# SNRPD3 (Small nuclear ribonucleoprotein Sm D3) in Homo sapiens [P62318] (entries 1 to 281 of 1125)

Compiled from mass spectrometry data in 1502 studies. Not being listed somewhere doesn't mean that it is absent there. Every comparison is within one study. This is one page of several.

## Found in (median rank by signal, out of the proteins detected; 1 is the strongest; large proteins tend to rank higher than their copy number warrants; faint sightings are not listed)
• double-positive cells — rank 37 of 5800 (1 study)
• neurons — rank 38 of 5800 (1 study)
• iPSC-derived endothelial cells — rank 49 of 6700 (1 study)
• HMy2.C1R cells — rank 75 of 7700 (1 study)
• HSC-6 cells — rank 51 of 3200 (1 study)
• teratoma — rank 53 of 3400 (1 study)
• PSN1 cells — rank 87 of 8900 (1 study)
• NCI-H660 cells — rank 100 of 9500 (1 study)
• lung adenocarcinoma cells — rank 93 of 5600 (3 studies, 45 to 240)
• SCC-25 cells — rank 71 of 3300 (1 study)
• CD8+ CAR-T cells — rank 110 of 6400 (1 study)
• MEG-01 cells — rank 120 of 7300 (2 studies, 97 to 150)
• iPSC-derived dopaminergic neurons — rank 140 of 8800 (1 study)
• LP-1 cells — rank 130 of 8100 (1 study)
• OPM-2 cells — rank 140 of 8100 (1 study)
• cortical plate — rank 77 of 2600 (1 study)
• Flp-In 293 cells — rank 140 of 7700 (1 study)
• B-ALL cells — rank 68 of 1800 (1 study)
• QBI-293 cells — rank 140 of 7000 (1 study)
• MDA-MB-415 cells — rank 100 of 4000 (1 study)
• MFM223 and MDA-MB-231 cells — rank 140 of 6900 (1 study)
• HEK293 Flp-In cells — rank 150 of 8400 (1 study)
• Flp-In T-REx 293 cells — rank 160 of 8300 (1 study)
• ventricular zone — rank 94 of 2600 (1 study)
• glioma stem cells — rank 160 of 7000 (3 studies, 64 to 940)
• T-REx-293 cells — rank 160 of 7100 (2 studies, 66 to 260)
• striatum — rank 57 of 840 (1 study)
• lateral ganglionic eminence — rank 55 of 770 (1 study)
• medial ganglionic eminence — rank 56 of 760 (1 study)
• A2780 cells — rank 160 of 6100 (4 studies, 120 to 210)
• VL-17A cells — rank 160 of 6100 (1 study)
• A431 cells — rank 160 of 6200 (4 studies, 100 to 280)
• EA.hy926 cells — rank 200 of 7900 (2 studies, 190 to 210)
• CD4+ CAR-T cells — rank 160 of 5100 (1 study)
• pluripotent stem cells — rank 170 of 5600 (1 study)
• iPSC-derived cardiomyocyte differentiation culture — rank 150 of 4400 (1 study)
• SK-MEL-147 cells — rank 210 of 8000 (1 study)
• IGROV1 cells — rank 170 of 5200 (1 study)
• 143B cells — rank 160 of 4500 (1 study)
• A375R cells — rank 180 of 5600 (1 study)
• JHOC-5 cells — rank 200 of 6900 (2 studies, 200 to 210)
• diffuse intrinsic pontine glioma cells — rank 130 of 2600 (1 study)
• SK-HEP-1 cells — rank 150 of 3600 (1 study)
• telencephalic organoids — rank 200 of 5900 (1 study)
• CaOV3 cells — rank 180 of 5000 (1 study)
• medulloblastoma tumor — rank 240 of 8300 (1 study)
• HCC1937 cells — rank 170 of 4100 (1 study)
• rectal cancer — rank 160 of 4000 (1 study)
• trophectoderm-like cells — rank 240 of 8600 (1 study)
• HT-29 cells — rank 220 of 7100 (6 studies, 39 to 2900)
• BLM cells — rank 240 of 7700 (1 study)
• bone marrow plasma cells — rank 170 of 3900 (1 study)
• NIH:OVCAR-3 cells — rank 190 of 4900 (1 study)
• patient-derived glioblastoma cells — rank 180 of 4100 (1 study)
• ES-2 cells — rank 190 of 4800 (1 study)
• MV4-11 cells — rank 220 of 6300 (6 studies, 150 to 960)
• WaGa cells (Homo sapiens with Merkel cell polyomavirus) — rank 180 of 4200 (1 study)
• AML blasts — rank 220 of 5800 (2 studies, 120 to 320)
• OV231 cells — rank 240 of 7200 (1 study)
• amniotic fluid cells — rank 150 of 2700 (1 study)
• articular chondrocytes — rank 250 of 7200 (1 study)
• mobilized peripheral blood CD34+ cells — rank 260 of 8300 (1 study)
• AC16 cells — rank 240 of 6500 (2 studies, 210 to 270)
• MOLM-13 cells — rank 210 of 4800 (4 studies, 140 to 1000)
• colon cancer cells — rank 240 of 6100 (1 study)
• HK-2 cells — rank 210 of 4600 (2 studies, 97 to 320)
• dorsal subventricular zone — rank 86 of 770 (1 study)
• IMR-32 cells — rank 180 of 3200 (1 study)
• HMEC-1 cells — rank 190 of 3300 (1 study)
• skin tumor — rank 190 of 3500 (2 studies, 130 to 260)
• PEO1 cells — rank 260 of 6300 (1 study)
• OVSAHO cells — rank 230 of 5000 (1 study)
• subplate — rank 96 of 830 (1 study)
• peripheral blood leukemia cells — rank 250 of 5600 (3 studies, 240 to 260)
• blastocyst — rank 260 of 5800 (1 study)
• neural progenitor cells — rank 260 of 5700 (5 studies, 57 to 300)
• KYSE-270 cells — rank 310 of 8300 (1 study)
• Merkel cell carcinoma xenograft tumor (Homo sapiens with Mus musculus) — rank 360 of 11000 (1 study)
• SK-N-BE(2)-C cells — rank 240 of 4700 (1 study)
• peripheral blood AML blasts — rank 260 of 5500 (1 study)
• AML cells — rank 270 of 5800 (4 studies, 100 to 480)
• imBMEP-A cells — rank 210 of 3500 (1 study)
• SK-MEL-239 cells — rank 250 of 4700 (1 study)
• CuFi-5 cells — rank 220 of 3700 (1 study)
• jejunal enteroids — rank 300 of 6700 (1 study)
• HPB-ALL cells — rank 200 of 3200 (1 study)
• Jurkat cells — rank 280 of 5900 (18 studies, middle half 180 to 440)
• MelJuSo cells — rank 260 of 5000 (2 studies, 190 to 330)
• SUP-T1 cells — rank 200 of 2700 (2 studies, 160 to 240)
• frontal lobe — rank 210 of 3000 (1 study)
• lung alveoli — rank 160 of 1700 (1 study)
• AGS cells — rank 280 of 5300 (3 studies, 260 to 280)
• thymus — rank 210 of 3100 (1 study)
• cultured cancer cells — rank 360 of 8300 (1 study)
• vertebral bone marrow — rank 110 of 760 (1 study)
• HT-1080 cells — rank 280 of 5000 (5 studies, 230 to 2100)
• HEK293T cells (Homo sapiens with Severe acute respiratory syndrome coronavirus 2) — rank 290 of 5200 (1 study)
• SW1463 cells — rank 380 of 8600 (1 study)
• kidney organoids — rank 250 of 3800 (2 studies, 230 to 280)
• CCRF-CEM cells — rank 250 of 3600 (1 study)
• leukemic stem/progenitor cells — rank 360 of 7800 (1 study)
• cerebellar white matter — rank 120 of 890 (1 study)
• P12-ICHIKAWA cells — rank 240 of 3300 (1 study)
• OCI-AML3 cells — rank 280 of 4300 (3 studies, 220 to 1100)
• spinal cord — rank 120 of 820 (1 study)
• OVCAR-3 cells — rank 360 of 7300 (3 studies, 110 to 400)
• SK-N-BE(2) cells — rank 340 of 6600 (2 studies, 260 to 430)
• KURAMOCHI cells — rank 300 of 5100 (1 study)
• pancreatic cancer cells — rank 340 of 6300 (3 studies, 210 to 2400)
• Huh7 cells — rank 360 of 6900 (13 studies, middle half 170 to 820)
• SH-SY5Y cells — rank 360 of 7100 (14 studies, middle half 270 to 710)
• hematopoietic stem cells — rank 260 of 3500 (1 study)
• OV81.2 cells — rank 370 of 7200 (1 study)
• C3A cells — rank 260 of 3400 (1 study)
• 1411H cells — rank 200 of 2100 (1 study)
• dentate gyrus — rank 310 of 4900 (1 study)
• HEK293 cells — rank 320 of 5400 (53 studies, middle half 190 to 550)
• iPSC-derived midbrain dopaminergic neurons — rank 360 of 6800 (2 studies, 150 to 580)
• PEER cells — rank 260 of 3400 (1 study)
• T-ALL cells — rank 310 of 4800 (2 studies, 290 to 330)
• SW620 cells — rank 320 of 5000 (6 studies, 140 to 400)
• liver metastasis — rank 380 of 7000 (1 study)
• prostate cancer cells — rank 300 of 4500 (4 studies, 68 to 490)
• Huh7 cells (Homo sapiens with Dengue virus) — rank 190 of 1800 (1 study)
• CD34+ bone marrow cells — rank 290 of 4100 (1 study)
• thyroid gland — rank 290 of 4000 (3 studies, 160 to 540)
• NBL-S cells — rank 290 of 3900 (1 study)
• intermediate monocytes — rank 300 of 4100 (1 study)
• stratum corneum — rank 270 of 3500 (1 study)
• PeTa cells — rank 280 of 3700 (1 study)
• OVCAR-8 cells — rank 360 of 6000 (3 studies, 210 to 2500)
• colorectal adenoma — rank 340 of 5200 (2 studies, 260 to 410)
• brain organoids (Homo sapiens with Oropouche virus) — rank 340 of 5200 (1 study)
• adrenal gland — rank 380 of 6300 (3 studies, 320 to 1300)
• Ramos cells — rank 320 of 4500 (5 studies, 180 to 2900)
• MM.1S cells — rank 360 of 5600 (8 studies, middle half 290 to 1100)
• KM12SM cells — rank 390 of 6700 (1 study)
• MD55A3 cells — rank 420 of 7700 (1 study)
• LGG275 astrocytoma cells — rank 350 of 5300 (1 study)
• HL-60 cells — rank 330 of 4600 (6 studies, 79 to 910)
• HSB-2 cells — rank 280 of 3300 (1 study)
• LOUCY cells — rank 290 of 3600 (1 study)
• Huh7 xenograft tumor (Homo sapiens with Mus musculus) — rank 320 of 4400 (1 study)
• lentoid bodies — rank 460 of 8700 (1 study)
• microglia — rank 420 of 7200 (1 study)
• H441 cells — rank 430 of 7600 (3 studies, 340 to 810)
• medulloblastoma — rank 440 of 7700 (2 studies, 220 to 650)
• induced neurons — rank 380 of 5900 (5 studies, 170 to 3100)
• cerebral organoids — rank 370 of 5400 (9 studies, middle half 240 to 640)
• Burkitt lymphoma tumor — rank 350 of 4900 (1 study)
• induced pluripotent stem cells — rank 420 of 7000 (20 studies, middle half 230 to 660)
• SNU-387 cells — rank 400 of 6300 (2 studies, 190 to 620)
• mature scar — rank 190 of 1400 (1 study)
• NCH82 cells — rank 260 of 2600 (1 study)
• mature monocyte-derived dendritic cells — rank 320 of 3800 (1 study)
• BEAS-2B cells — rank 260 of 2500 (3 studies, 250 to 280)
• LS180 cells — rank 550 of 11000 (1 study)
• EGI-1 cells — rank 400 of 5800 (1 study)
• LS1034 cells — rank 470 of 7900 (1 study)
• ChiPS4 cells — rank 330 of 3900 (1 study)
• OCI cells — rank 290 of 2900 (1 study)
• A375 cells — rank 400 of 5600 (16 studies, middle half 270 to 490)
• KM12C cells — rank 440 of 6800 (1 study)
• iPSC-derived neural stem cells (Homo sapiens with Zika virus) — rank 210 of 1500 (1 study)
• HAP1 cells — rank 450 of 7000 (12 studies, middle half 190 to 900)
• HepG2 cells — rank 420 of 6000 (20 studies, middle half 300 to 980)
• RD cells — rank 480 of 7700 (2 studies, 310 to 640)
• PNT1A cells — rank 400 of 5300 (1 study)
• brainstem organoids — rank 300 of 3000 (1 study)
• COR-L24 cells — rank 510 of 8500 (1 study)
• pelvis — rank 410 of 5400 (1 study)
• KARPAS-45 cells — rank 320 of 3400 (1 study)
• iPSC-derived neural stem cells — rank 220 of 1500 (1 study)
• cardiac organoids — rank 410 of 5200 (2 studies, 370 to 440)
• LN-18 cells — rank 270 of 2300 (1 study)
• intrahepatic cholangiocarcinoma cell lines — rank 290 of 2700 (1 study)
• NCI-H23 cells — rank 420 of 5400 (2 studies, 340 to 490)
• HEK293T cells — rank 410 of 5200 (47 studies, middle half 230 to 660)
• H1299 cells — rank 480 of 7300 (3 studies, 130 to 970)
• endothelial colony forming cells — rank 520 of 8300 (1 study)
• ALL-SIL cells — rank 330 of 3300 (1 study)
• HEL cells — rank 420 of 5500 (1 study)
• H4 cells — rank 410 of 5100 (1 study)
• cardiac microtissue — rank 330 of 3300 (1 study)
• HaCaT cells — rank 280 of 2300 (10 studies, middle half 260 to 530)
• DU145 cells — rank 460 of 6200 (2 studies, 240 to 680)
• hepatic progenitor cells — rank 340 of 3400 (1 study)
• cholangiocytes — rank 510 of 7500 (1 study)
• MOLT-16 cells — rank 340 of 3400 (1 study)
• T47D cells — rank 380 of 4300 (8 studies, middle half 250 to 1000)
• iPSC-derived neural stem cells (Homo sapiens with Dengue virus) — rank 230 of 1500 (1 study)
• H460 cells — rank 410 of 4800 (2 studies, 330 to 480)
• melanoma — rank 510 of 7300 (3 studies, 150 to 1900)
• bone marrow — rank 370 of 3800 (2 studies, 160 to 570)
• Huh7 cells (Homo sapiens with Zika virus) — rank 250 of 1800 (1 study)
• T24 cells — rank 400 of 4400 (4 studies, 250 to 1300)
• MCF7 cells — rank 390 of 4200 (37 studies, middle half 240 to 610)
• D283 Med cells — rank 590 of 9600 (1 study)
• melanoma tumor — rank 320 of 2700 (1 study)
• epithelial cells — rank 330 of 2900 (1 study)
• dermal fibroblasts — rank 450 of 5300 (10 studies, middle half 340 to 800)
• embryonic stem cells — rank 520 of 7100 (6 studies, 140 to 5400)
• patient-derived tumoroids — rank 500 of 6600 (1 study)
• adipose-derived stem cells — rank 340 of 3100 (1 study)
• iPSC-derived midbrain progenitor cells — rank 500 of 6700 (1 study)
• NT2 cells — rank 480 of 6100 (2 studies, 180 to 780)
• anterior lens capsule — rank 460 of 5500 (1 study)
• C-33 A cells — rank 230 of 1400 (1 study)
• IMR-90 cells — rank 540 of 7500 (1 study)
• stem cell-derived islets — rank 430 of 4700 (1 study)
• hESC-derived organoids — rank 530 of 7200 (1 study)
• HBEC3-KT cells — rank 430 of 4600 (1 study)
• BT-474 cells — rank 480 of 5800 (4 studies, 240 to 1900)
• SK-N-SH cells (Homo sapiens with West Nile virus) — rank 360 of 3200 (1 study)
• SW480 cells — rank 510 of 6500 (9 studies, middle half 320 to 820)
• exocrine pancreas — rank 480 of 5800 (2 studies, 480 to 490)
• CD34+ hematopoietic stem/progenitor cells — rank 530 of 7000 (1 study)
• mature monocyte-derived dendritic cells (Homo sapiens with human herpesvirus 1) — rank 390 of 3800 (1 study)
• NT2-D1 cells — rank 450 of 4800 (1 study)
• iPSC-derived cardiac cells — rank 540 of 6800 (1 study)
• triple-negative breast cancer cells — rank 310 of 2300 (1 study)
• H1688 cells — rank 300 of 2200 (1 study)
• skin organoid epidermis — rank 550 of 7100 (1 study)
• C1R cells — rank 310 of 2200 (1 study)
• chronic lymphocytic leukemia cells — rank 410 of 3800 (3 studies, 220 to 560)
• SK-N-SH cells — rank 380 of 3300 (1 study)
• mature monocyte-derived dendritic cells (Homo sapiens with human herpesvirus 2) — rank 410 of 3800 (1 study)
• Calu-3 cells (Homo sapiens with Severe acute respiratory syndrome coronavirus 2) — rank 570 of 7400 (4 studies, 260 to 2400)
• gastric tumor tissue immune cells — rank 270 of 1600 (1 study)
• white blood cells — rank 310 of 2100 (2 studies, 260 to 360)
• NCI-H1975 cells — rank 490 of 5500 (2 studies, 250 to 730)
• neural stem cells — rank 610 of 8400 (2 studies, 210 to 1000)
• low-density neutrophils — rank 380 of 3200 (1 study)
• monocyte-derived mature dendritic cells (Homo sapiens with Human alphaherpesvirus 1) — rank 420 of 3900 (1 study)
• DAOY cells — rank 520 of 5900 (2 studies, 220 to 820)
• vertebra bone marrow — rank 500 of 5400 (1 study)
• SaOS-2 cells — rank 500 of 5400 (2 studies, 31 to 970)
• BE(2)-C cells — rank 500 of 5400 (2 studies, 220 to 780)
• choroid plexus organoids — rank 540 of 6300 (1 study)
• ovarian tumor — rank 580 of 7300 (3 studies, 410 to 640)
• induced hepatocytes — rank 520 of 5900 (1 study)
• T cells — rank 420 of 3700 (7 studies, 200 to 610)
• SU.86.86 cells — rank 610 of 7900 (1 study)
• lung microvascular endothelial cells — rank 460 of 4600 (1 study)
• SQ20B cells — rank 390 of 3200 (1 study)
• SW48 cells — rank 400 of 3400 (1 study)
• breast tumor — rank 420 of 3700 (8 studies, middle half 270 to 630)
• monocyte-derived mature dendritic cells — rank 430 of 3900 (1 study)
• memory T cells — rank 520 of 5500 (1 study)
• U-87 MG cells — rank 600 of 7400 (3 studies, 280 to 1000)
• K562 cells — rank 540 of 5900 (23 studies, middle half 200 to 830)
• brain endothelial cells — rank 640 of 8500 (1 study)
• BJ-5ta cells — rank 560 of 6400 (1 study)
• hCMEC/D3 cells — rank 520 of 5500 (2 studies, 490 to 540)
• 1321N1 cells — rank 730 of 11000 (1 study)
• umbilical cord blood — rank 330 of 2200 (1 study)
• MKL-1 cells (Homo sapiens with Merkel cell polyomavirus) — rank 440 of 3900 (1 study)
• pheochromocytoma cells — rank 420 of 3600 (1 study)
• LX-2 cells — rank 600 of 7300 (2 studies, 280 to 930)
• A549-ACE2 cells (Homo sapiens with Severe acute respiratory syndrome coronavirus 2) — rank 530 of 5700 (3 studies, 460 to 3300)
• gastric cancer cell lines — rank 610 of 7500 (1 study)
• vertebra — rank 540 of 5700 (1 study)
• skull — rank 460 of 4200 (2 studies, 320 to 610)
• transplanted colon organoids — rank 490 of 4700 (1 study)
• SUM159PT cells — rank 530 of 5600 (6 studies, 78 to 3000)
• VCaP cells — rank 570 of 6300 (2 studies, 510 to 620)
• A431/CCKBR cells — rank 420 of 3500 (1 study)
• Huh7 cells (Homo sapiens with Poliovirus) — rank 300 of 1800 (1 study)
• umbilical vein endothelial cells — rank 470 of 4100 (6 studies, 290 to 600)
• AMO-1 cells — rank 460 of 3900 (2 studies, 270 to 640)
• cardiac endothelial cells — rank 670 of 8400 (1 study)
• iPSC-derived myoblasts — rank 550 of 5700 (1 study)
• monocyte-derived mature dendritic cells (Homo sapiens with Human alphaherpesvirus 2) — rank 460 of 3900 (1 study)
• Panc-1 cells — rank 540 of 5300 (9 studies, middle half 400 to 970)
• MKN cells — rank 350 of 2200 (1 study)
• MDA-MB-436 cells — rank 300 of 1600 (1 study)
• 22Rv1 cells — rank 530 of 5100 (9 studies, middle half 340 to 840)
• jejunal mucosa — rank 600 of 6400 (1 study)
• astrocytes — rank 470 of 4000 (3 studies, 370 to 1700)
• glioblastoma — rank 450 of 3600 (7 studies, 160 to 2400)
• MNT-1 cells — rank 570 of 5800 (2 studies, 320 to 820)